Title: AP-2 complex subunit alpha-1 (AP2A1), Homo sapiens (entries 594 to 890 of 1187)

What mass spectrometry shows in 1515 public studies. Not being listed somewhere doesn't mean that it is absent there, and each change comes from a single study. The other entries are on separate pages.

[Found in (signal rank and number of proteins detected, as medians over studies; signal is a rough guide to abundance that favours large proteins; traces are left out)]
* pancreatic ductal adenocarcinoma xenograft (Homo sapiens with Mus musculus); rank 800 of 2800 (1 study)
* cortical plate; rank 770 of 2600 (1 study)
* OVCAR-3 cells; rank 1300 of 7300 (3 studies, 1000 to 1300)
* ovary; rank 920 of 3600 (2 studies, 820 to 1000)
* hippocampal graft (Homo sapiens with Mus musculus); rank 1300 of 7600 (1 study)
* mitral valve; rank 830 of 3000 (1 study)
* Caco-2 cells (Homo sapiens with Severe acute respiratory syndrome coronavirus 2); rank 1100 of 5100 (4 studies, 580 to 1800)
* NCI-H660 cells; rank 1500 of 9500 (1 study)
* OVCAR-8 cells; rank 1200 of 6000 (3 studies, 720 to 2100)
* MelJuSo cells; rank 1100 of 5000 (2 studies, 810 to 1400)
* blood serum; rank 560 of 1300 (1 study)
* imBMEP-A cells; rank 910 of 3500 (1 study)
* HepAD38 cells; rank 1000 of 4400 (1 study)
* Jurkat cells; rank 1200 of 6200 (17 studies, middle half 960 to 1700)
* esophagus; rank 720 of 2100 (5 studies, 340 to 1200)
* SW620 cells; rank 1300 of 6700 (4 studies, 1100 to 1500)
* NT2-D1 cells; rank 1100 of 4800 (1 study)
* VL-17A cells; rank 1200 of 6100 (1 study)
* chronic lymphocytic leukemia cells; rank 960 of 3800 (3 studies, 770 to 1400)
* CD4+ T cells; rank 1100 of 5200 (4 studies, 740 to 1500)
* left atrium; rank 1100 of 5300 (1 study)
* visceral adipose tissue; rank 760 of 2400 (2 studies, 610 to 920)
* brain parenchyma; rank 380 of 570 (1 study)
* exocrine pancreas parenchyma; rank 780 of 2500 (1 study)
* Hs 766T cells; rank 770 of 2400 (2 studies, 710 to 830)
* Expi293F cells; rank 920 of 3400 (1 study)
* ECRF24 cells; rank 920 of 3300 (1 study)
* H460 cells; rank 1100 of 4800 (2 studies, 800 to 1400)
* RPMI-8226 cells; rank 1300 of 6200 (2 studies, 1100 to 1400)
* WPMY-1 cells; rank 890 of 3100 (1 study)
* bronchial epithelial cells; rank 970 of 3700 (3 studies, 660 to 1700)
* myocardium; rank 850 of 2800 (1 study)
* NCI-H292 cells; rank 720 of 2000 (1 study)
* KM12SM cells; rank 1300 of 6700 (1 study)
* stratum corneum; rank 960 of 3500 (1 study)
* frontal lobe; rank 880 of 3000 (1 study)
* type 2 skeletal muscle fibers; rank 710 of 1900 (1 study)
* metastatic pancreatic ductal adenocarcinoma tumor; rank 1400 of 7000 (1 study)
* MM.1S cells; rank 1200 of 5600 (8 studies, middle half 980 to 1500)
* dorsal subventricular zone; rank 450 of 770 (1 study)
* pancreatic β-like cell spheroids; rank 790 of 2400 (1 study)
* heart; rank 970 of 3500 (4 studies, 420 to 1800)
* diffuse intrinsic pontine glioma cells; rank 940 of 3300 (1 study)
* skin-derived mast cells; rank 1000 of 4100 (1 study)
* HEK293T cells; rank 1200 of 5400 (43 studies, middle half 1000 to 1900)
* H1944 cells; rank 850 of 2700 (1 study)
* BeWo b30 cells; rank 1000 of 4000 (1 study)
* LOUCY cells; rank 1000 of 3600 (1 study)
* pancreatic ductal adenocarcinoma cells; rank 630 of 1400 (1 study)
* MKN45 cells; rank 820 of 2400 (1 study)
* SNU-475 cells; rank 530 of 1000 (1 study)
* HEK293A cells; rank 1100 of 4400 (1 study)
* air-liquid interface bronchial epithelial cultures (Homo sapiens with Rhinovirus C); rank 730 of 1900 (1 study)
* JeKo-1 cells; rank 1200 of 5500 (1 study)
* RKO cells; rank 1300 of 5600 (8 studies, middle half 1200 to 1600)
* iPSC-derived cardiomyocyte differentiation culture; rank 1100 of 4400 (1 study)
* SUP-T1 cells; rank 940 of 3100 (1 study)
* tonsil; rank 1000 of 3600 (2 studies, 990 to 1000)
* leukemic stem/progenitor cells; rank 1500 of 7800 (1 study)
* B cells; rank 1200 of 4900 (2 studies, 1100 to 1200)
* H1299 cells; rank 1500 of 7300 (3 studies, 1200 to 2100)
* thrombus; rank 720 of 1800 (2 studies, 380 to 1100)
* HK-2 cells (Homo sapiens with Severe acute respiratory syndrome coronavirus 2); rank 1100 of 4300 (1 study)
* PL45 cells; rank 860 of 2500 (1 study)
* NUGC-4 cells; rank 830 of 2300 (1 study)
* paraganglioma; rank 1000 of 3500 (1 study)
* SUIT-2 cells; rank 830 of 2300 (2 studies, 770 to 880)
* HMEC-1 cells; rank 1000 of 3300 (1 study)
* Hs68 cells; rank 590 of 1200 (1 study)
* epiretinal membrane; rank 590 of 1200 (1 study)
* RCC4 cells; rank 1400 of 6300 (1 study)
* appendix; rank 780 of 2000 (1 study)
* colon cancer cells; rank 1400 of 6100 (1 study)
* HFE cells; rank 710 of 1700 (1 study)
* occipital artery; rank 1100 of 4200 (1 study)
* DU145 cells; rank 1400 of 6200 (2 studies, 1200 to 1600)
* KM12 cells; rank 1300 of 5500 (2 studies, 1100 to 1500)
* HSB-2 cells; rank 1000 of 3300 (1 study)
* left ventricle; rank 1200 of 5000 (5 studies, 1000 to 1700)
* olfactory mucosa; rank 1000 of 3300 (1 study)
* CuFi-5 cells; rank 1100 of 3700 (1 study)
* choroid plexus organoids; rank 1400 of 6300 (1 study)
* Ramos cells; rank 1200 of 4500 (5 studies, 850 to 2100)
* CaOV3 cells; rank 1200 of 5000 (1 study)
* H4 neuroglioma cells; rank 1000 of 3500 (1 study)
* monocytes; rank 950 of 2900 (4 studies, 780 to 1500)
* myotubes; rank 890 of 2500 (3 studies, 620 to 1100)
* maternal-fetal contact region; rank 620 of 1200 (1 study)
* CCRF-CEM cells; rank 1100 of 3600 (1 study)
* PEER cells; rank 1000 of 3400 (1 study)
* LN-229 cells; rank 800 of 2000 (2 studies, 580 to 1000)
* epidermis; rank 850 of 2300 (3 studies, 820 to 1700)
* kidney; rank 1100 of 3600 (6 studies, 840 to 1400)
* T cells; rank 1100 of 3700 (7 studies, 860 to 1500)
* RD cells (Homo sapiens with Enterovirus A71); rank 920 of 2600 (1 study)
* Flp-In 293 cells; rank 1600 of 7700 (1 study)
* MOLT-16 cells; rank 1100 of 3400 (1 study)
* tumor-associated macrophages; rank 1200 of 4700 (2 studies, 640 to 1800)
* menstrual blood-derived mesenchymal stem cells; rank 650 of 1300 (1 study)
* LNCaP cells; rank 1300 of 5000 (8 studies, middle half 850 to 1700)
* C1R cells; rank 870 of 2200 (1 study)
* skeletal muscle organoids; rank 560 of 920 (1 study)
* MDA-MB-415 cells; rank 1200 of 4000 (1 study)
* gingiva; rank 700 of 1400 (1 study)
* primary hepatocytes; rank 1400 of 5400 (2 studies, 1200 to 1500)
* 22Rv1 cells; rank 1300 of 5100 (8 studies, middle half 1100 to 1500)
* Capan-2 cells; rank 910 of 2400 (3 studies, 640 to 1000)
* pancreatic islets; rank 1400 of 5800 (2 studies, 1300 to 1600)
* lateral ganglionic eminence; rank 520 of 770 (1 study)
* luminal progenitor cells; rank 1400 of 5800 (1 study)
* OMM2.5 cells; rank 1100 of 3400 (1 study)
* HEK293 cells; rank 1400 of 5500 (49 studies, middle half 1000 to 1800)
* tear fluid; rank 970 of 2700 (4 studies, 800 to 1200)
* LGG275 astrocytoma cells; rank 1400 of 5300 (1 study)
* interventricular septum; rank 1400 of 5400 (1 study)
* aortic valve; rank 1200 of 3800 (1 study)
* KMS-34 cells; rank 1300 of 4700 (1 study)
* ACHN cells; rank 1100 of 3400 (1 study)
* CFPAC-1 cells; rank 890 of 2200 (2 studies, 860 to 920)
* PEO1 cells; rank 1500 of 6300 (1 study)
* C-33 A cells; rank 700 of 1400 (1 study)
* proximal colon; rank 750 of 1600 (1 study)
* skeletal muscle fibers; rank 940 of 2400 (3 studies, 240 to 1600)
* HPDE cells; rank 960 of 2500 (1 study)
* SeAx cells; rank 1100 of 3500 (1 study)
* embryo; rank 660 of 1200 (1 study)
* JSQ-3 cells; rank 1100 of 3300 (1 study)
* MUTZ-3 cells; rank 1200 of 4200 (1 study)
* ascending colon; rank 920 of 2300 (1 study)
* SW48 cells; rank 1100 of 3400 (1 study)
* HPB-ALL cells; rank 1100 of 3200 (1 study)
* OVSAHO cells; rank 1400 of 5000 (1 study)
* HK-2 cells; rank 1300 of 4600 (2 studies, 780 to 1900)
* OMM2.3 cells; rank 1100 of 3300 (1 study)
* CD8+ T cells; rank 1000 of 2600 (3 studies, 950 to 1400)
* mobilized peripheral blood CD34+ cells; rank 1800 of 8300 (1 study)
* SW1463 cells; rank 1800 of 8600 (1 study)
* distal colon; rank 780 of 1600 (1 study)
* iPSC-derived skeletal muscle cells; rank 680 of 1200 (1 study)
* ES-2 cells; rank 1400 of 4800 (1 study)
* aortic smooth muscle cells; rank 1400 of 5300 (1 study)
* OV231 cells; rank 1700 of 7200 (1 study)
* mature scar; rank 750 of 1400 (1 study)
* AML cells; rank 1500 of 5800 (4 studies, 570 to 1900)
* P12-ICHIKAWA cells; rank 1200 of 3300 (1 study)
* right ventricle myocardium; rank 1000 of 2600 (1 study)
* A549-ACE2 cells (Homo sapiens with Severe acute respiratory syndrome-related coronavirus); rank 1500 of 5700 (1 study)
* NCM460 cells; rank 740 of 1300 (1 study)
* skin dermal-epidermal junction; rank 610 of 920 (1 study)
* ALL-SIL cells; rank 1200 of 3300 (1 study)
* iPSC-derived podocytes; rank 1200 of 3400 (1 study)
* BxPC-3 cells; rank 1200 of 3300 (3 studies, 800 to 1200)
* left atrial appendage; rank 950 of 2200 (1 study)
* patient-derived tumoroids; rank 1700 of 6600 (1 study)
* hepatocytes; rank 1200 of 3500 (7 studies, 910 to 1800)
* CD3+ T cells; rank 1100 of 3100 (1 study)
* SK-MEL-2 cells; rank 1700 of 6600 (1 study)
* colorectal cancer organoids; rank 1600 of 6200 (3 studies, 1600 to 1900)
* lymph node; rank 930 of 2000 (1 study)
* prostate cancer organoids; rank 1700 of 7100 (1 study)
* EBC-1 cells; rank 1800 of 7100 (1 study)
* regulatory T cells; rank 1200 of 3100 (1 study)
* oocytes; rank 920 of 1900 (1 study)
* C3A cells; rank 1200 of 3400 (1 study)
* ventricular zone; rank 1100 of 2600 (1 study)
* terminal ileum; rank 830 of 1500 (1 study)
* VCaP cells; rank 1700 of 6300 (2 studies, 1100 to 2300)
* UMRC-2 cells; rank 1100 of 2400 (1 study)
* carotid artery; rank 1000 of 2200 (1 study)
* gingival crevicular fluid (Homo sapiens with microbial community); rank 1100 of 2500 (1 study)
* hepatic progenitor cells; rank 1300 of 3400 (1 study)
* teratoma; rank 1300 of 3400 (1 study)
* HSC-6 cells; rank 1200 of 3200 (1 study)
* HCC1937 cells; rank 1400 of 4100 (1 study)
* right atrial appendage; rank 1400 of 3900 (1 study)
* CHME3 cells; rank 1300 of 3800 (1 study)
* Burkitt lymphoma tumor; rank 1500 of 4900 (1 study)
* IGROV1 cells; rank 1600 of 5200 (1 study)
* SU-DIPGXIII cells; rank 1100 of 2600 (1 study)
* gingival epithelial cells; rank 740 of 1100 (1 study)
* hESC-derived organoids; rank 1900 of 7200 (1 study)
* CD8+ T cell clones; rank 1200 of 2800 (1 study)
* cortical neurons; rank 1000 of 2200 (1 study)
* KARPAS-45 cells; rank 1300 of 3400 (1 study)
* MO3.13 cells; rank 920 of 1700 (3 studies, 500 to 1100)
* ACH-3P cells; rank 1100 of 2600 (1 study)
* colorectal adenoma; rank 1600 of 5200 (2 studies)
* surgical drain fluid; rank 940 of 1700 (1 study)
* QBI-293 cells; rank 1900 of 7000 (1 study)
* seminal vesicle; rank 980 of 1800 (1 study)
* ocular surface; rank 920 of 1600 (1 study)
* conventional CD4+ T cells; rank 1300 of 3000 (1 study)
* ABC-1 cells; rank 1300 of 3300 (1 study)
* bone marrow; rank 1400 of 3800 (2 studies, 1300 to 1600)
* oral squamous cell carcinoma tissue; rank 950 of 1700 (1 study)
* Caki-1 cells; rank 1200 of 2800 (2 studies, 1200 to 1300)
* SQ20B cells; rank 1300 of 3200 (1 study)
* HepaRG cells; rank 1100 of 2200 (3 studies, 800 to 1100)
* cultured adipocytes; rank 1800 of 6000 (1 study)
* naive B cells; rank 1300 of 3300 (2 studies, 1200 to 1400)
* 786-O cells; rank 1000 of 1900 (2 studies, 880 to 1200)
* anus; rank 1200 of 2600 (1 study)
* SK-MEL-239 cells; rank 1600 of 4700 (1 study)
* AMO-1 cells; rank 1500 of 3900 (2 studies, 1300 to 1700)
* gastric tumor stroma; rank 940 of 1500 (1 study)
* esophageal epithelium; rank 1200 of 2500 (1 study)
* double-positive cells; rank 1800 of 5800 (1 study)
* prostate; rank 1200 of 2500 (3 studies, 820 to 1400)
* Patu-T cells; rank 1300 of 2800 (1 study)
* drain fluid; rank 930 of 1500 (1 study)
* type 1 skeletal muscle fibers; rank 1100 of 1900 (1 study)
* lung alveoli; rank 1000 of 1700 (1 study)
* KM12C cells; rank 2000 of 6800 (1 study)
* NBL-S cells; rank 1500 of 3900 (1 study)
* colon submucosa/wall; rank 1300 of 3000 (1 study)
* neurons; rank 1800 of 5800 (1 study)
* SK-N-BE(2)-C cells; rank 1700 of 4700 (1 study)
* bone marrow leukemic blasts; rank 1100 of 2200 (1 study)
* gastric tumor tissue; rank 960 of 1500 (1 study)
* bile; rank 1100 of 2000 (2 studies)
* uterine fluid; rank 1200 of 2400 (1 study)
* SEM cells; rank 2300 of 8100 (1 study)
* SK-N-BE(2) cells; rank 2000 of 6600 (2 studies, 1400 to 2700)
* telencephalic organoids; rank 1900 of 5900 (1 study)
* H1975 cells; rank 1400 of 3000 (1 study)
* kidney organoids; rank 1600 of 3800 (2 studies, 1100 to 2100)
* amnion; rank 1200 of 2100 (1 study)
* soleus muscle; rank 1800 of 4700 (2 studies, 1500 to 2100)
* LN-18 cells; rank 1300 of 2300 (1 study)
* subcutaneous adipose tissue; rank 1700 of 3900 (3 studies, 650 to 2400)
* HCT-15 cells; rank 2000 of 5900 (2 studies, 580 to 3500)
* MKN cells; rank 1300 of 2200 (1 study)
* NUGC cells; rank 1300 of 2200 (1 study)
* hepatocyte spheroids; rank 1500 of 3200 (3 studies, 1400 to 1600)
* BE(2)-C cells; rank 2000 of 5400 (2 studies, 1900 to 2100)
* skeletal muscle; rank 1500 of 3100 (6 studies, 190 to 1800)
* gastric tumor tissue immune cells; rank 1100 of 1600 (1 study)
* infrarenal aorta; rank 1300 of 2300 (1 study)
* NLF cells; rank 1600 of 3600 (1 study)
* hepatocyte-like cells; rank 1600 of 3300 (1 study)
* left ventricle myocardium; rank 1500 of 2800 (1 study)
* endometrium; rank 1800 of 4000 (1 study)
* NIH:OVCAR-3 cells; rank 2000 of 4900 (1 study)
* thyroid; rank 1300 of 1900 (3 studies, 850 to 1300)
* muscle-tendon tissue; rank 1600 of 3000 (1 study)
* HGEK-16 gingival keratinocytes; rank 1600 of 3100 (1 study)
* Huh7 xenograft tumor (Homo sapiens with Mus musculus); rank 1900 of 4400 (1 study)
* HGEK-16 gingival keratinocytes (Homo sapiens with Aggregatibacter actinomycetemcomitans); rank 1700 of 3300 (1 study)
* SW480 and SW620 cells; rank 1800 of 3700 (1 study)
* germinal vesicle oocytes; rank 2300 of 6000 (1 study)
* tumor interstitial fluid; rank 1400 of 2200 (1 study)
* MKL-1 cells (Homo sapiens with Merkel cell polyomavirus); rank 1900 of 3900 (1 study)
* pancreatic cancer cell lines; rank 1800 of 3500 (1 study)
* HGEK-16 gingival keratinocytes (Homo sapiens with Aggregatibacter aphrophilus); rank 1800 of 3300 (1 study)
* HGEK-16 gingival keratinocytes (Homo sapiens with Aggregatibacter aphrophilus with Aggregatibacter actinomycetemcomitans); rank 1800 of 3300 (1 study)
* WaGa cells (Homo sapiens with Merkel cell polyomavirus); rank 2000 of 4200 (1 study)
* exocrine pancreas; rank 2400 of 5800 (2 studies, 1600 to 3300)
* LUHMES cells; rank 2400 of 4700 (2 studies, 2300 to 2500)
* OCI cells; rank 1900 of 2900 (1 study)
* blastocyst; rank 2800 of 5800 (1 study)
* SK-N-BE(2) cells (Homo sapiens with Human alphaherpesvirus 3); rank 2700 of 5600 (1 study)
* PeTa cells; rank 2300 of 3700 (1 study)
* mammary xenograft tumor (Homo sapiens with Mus musculus); rank 3500 of 8100 (1 study)
* rectal cancer; rank 2500 of 4000 (1 study)
* 2-cell embryo; rank 3200 of 6100 (1 study)
* HEK293T cells (Homo sapiens with Severe acute respiratory syndrome coronavirus 2); rank 3000 of 5200 (1 study)
* stem cell-derived islets; rank 2900 of 4700 (1 study)

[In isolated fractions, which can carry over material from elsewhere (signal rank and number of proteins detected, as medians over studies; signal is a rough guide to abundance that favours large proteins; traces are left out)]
* cerebral cortex, sarkosyl-insoluble fraction; rank 8 of 1800 (1 study)
* angular gyrus, Sarkosyl-soluble fraction; rank 13 of 4000 (1 study)
* cerebral cortex, synaptoneurosomes; rank 46 of 5400 (1 study)
* glioblastoma cells, mitochondria-associated membranes; rank 63 of 7500 (1 study)
* angular gyrus, sarkosyl-insoluble fraction; rank 81 of 7500 (1 study)
* fetal cortex cerebroids, insoluble extracellular matrix fraction; rank 48 of 2500 (1 study)
* white matter, extracellular vesicles; rank 74 of 3500 (1 study)
* PC-3 cells, membranes; rank 91 of 4600 (1 study)
* frontal cortex, high-speed pellet; rank 46 of 1100 (1 study)
* cerebral cortex, microvessels; rank 120 of 6100 (1 study)
* fibroblasts, organelles (Homo sapiens with Murine respirovirus); rank 140 of 6700 (1 study)
* fibroblasts, organelles; rank 140 of 6700 (1 study)
* culture medium, virions (Mason-Pfizer monkey virus with Homo sapiens); rank 22 of 140 (1 study)
* K562 cells, lysosomes; rank 110 of 3700 (1 study)
* IMR-90 cells, insoluble fraction; rank 160 of 7300 (1 study)
* HT-1197 cells, amyloid fraction; rank 75 of 1500 (1 study)
* spinal cord, synaptoneurosomes; rank 150 of 5500 (1 study)
* A549 cells, early endosomes (Homo sapiens with Influenza A virus); rank 200 of 7400 (1 study)
* SW1353 cells, ribosomes; rank 44 of 360 (1 study)
* RT4 cells, amyloid fraction; rank 93 of 1300 (1 study)
* BJ fibroblasts, protein aggregates; rank 100 of 1500 (1 study)
* ARPE-19 cells, early endosomes; rank 140 of 2600 (1 study)
* red blood cells, membranes; rank 98 of 1100 (1 study)
* DiFi cells, extracellular nanoparticles; rank 110 of 1300 (1 study)
* middle frontal gyrus, membranes; rank 130 of 1700 (1 study)
* foreskin fibroblasts, nucleus; rank 220 of 4500 (1 study)
* adipocytes, mitochondria; rank 150 of 2000 (1 study)
* cingulate gyrus, sarkosyl-insoluble fraction; rank 110 of 1100 (1 study)
* metastatic melanoma tissue, extracellular vesicles; rank 270 of 6000 (1 study)
* fibroblasts, nucleus; rank 290 of 6600 (1 study)